Drosophila melanogaster Histone H2A.v (His2Av) [P08985]

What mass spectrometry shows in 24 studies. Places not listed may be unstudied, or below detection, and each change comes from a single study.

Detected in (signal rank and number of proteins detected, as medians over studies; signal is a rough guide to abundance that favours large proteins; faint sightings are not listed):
head; no. 110 of 4600 (4 studies, 9 to 180)
prepupa; no. 190 of 6900 (1 study)
whole body; no. 210 of 3100 (3 studies, 56 to 430)
S2 cells (Drosophila melanogaster with Cricket paralysis virus); no. 130 of 750 (2 studies, 21 to 240)
S2 cells; no. 220 of 1400 (1 study)
preblastoderm embryo extract; no. 380 of 2500 (1 study)
midgut; no. 370 of 2400 (1 study)
flight muscle; no. 370 of 2200 (1 study)
larva; no. 960 of 5100 (2 studies, 120 to 1800)
female reproductive tract; no. 610 of 1700 (1 study)
male accessory gland; no. 580 of 1500 (1 study)
S2R+ cells; no. 1300 of 4200 (1 study)
testis; no. 2400 of 5700 (1 study)

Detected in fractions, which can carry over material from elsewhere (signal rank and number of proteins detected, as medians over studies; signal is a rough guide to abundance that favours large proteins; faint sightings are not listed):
Kc167 cells, nucleus; no. 3 of 3600 (1 study)
embryo, nucleus; no. 4 of 3600 (1 study)
L2-4 cells, final pellet; no. 4 of 3300 (1 study)
L2-4 cells, chromatin; no. 6 of 3400 (1 study)
S2 cells, lipid droplets; no. 62 of 4100 (1 study)
L2-4 cells, cytoplasm; no. 200 of 3300 (1 study)
ovarian somatic cells, chromatin; no. 120 of 690 (1 study)
L2-4 cells, membranes; no. 310 of 3900 (1 study)
L2-4 cells, soluble nuclear extract; no. 370 of 3800 (1 study)
brain, mitochondria; no. 560 of 2000 (1 study)

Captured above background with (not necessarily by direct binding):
DNA pull-downs of in vitro assembled chromatin from Drosophila melanogaster embryo extract incubated with adult head nuclear extract | meta-loop anchor L34_A39 DNA vs control DNA pull-down | 2.2× (n=3)
DNA pull-downs of in vitro assembled chromatin from Drosophila melanogaster embryo extract incubated with adult head nuclear extract | meta-loop anchor L24_A28 DNA vs control DNA pull-down | 2.8× (n=3)
anti-FLAG pull-downs from Drosophila melanogaster ovaries | H2A.Z-FlagHA pull-down vs control pull-down | 99× (n=3)